Zinc finger, MIZ-type containing 1 (Zmiz1), Rattus norvegicus

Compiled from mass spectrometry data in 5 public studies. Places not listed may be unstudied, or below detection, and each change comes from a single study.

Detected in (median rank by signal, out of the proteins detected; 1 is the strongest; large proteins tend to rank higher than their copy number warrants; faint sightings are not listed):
• INS-1E cells [#4200 of 10000 (1 study)]
• heart primordium [#3700 of 7200 (1 study)]
• primitive heart tube [#4000 of 7100 (1 study)]
• NR8383 cells [#3900 of 6000 (1 study)]
• neurointermediate lobe of pituitary [#4600 of 6800 (1 study)]

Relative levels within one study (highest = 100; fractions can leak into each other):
• fractions of INS-1E cells: cytoplasm 100, whole 60, nucleus 18, membranes 10

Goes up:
• 3D spheroid culture vs 2D monolayer culture [primary cells from DMBA-induced mammary tumours of female Wistar rats, expanded in culture]: 1.7-fold (n=5)

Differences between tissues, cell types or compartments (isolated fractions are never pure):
• membrane fraction vs total lysate [Rattus norvegicus INS-1E cells]: 7.3-fold lower (n=3)
• nucleus vs total lysate [Rattus norvegicus INS-1E cells]: 3.4-fold lower (n=3)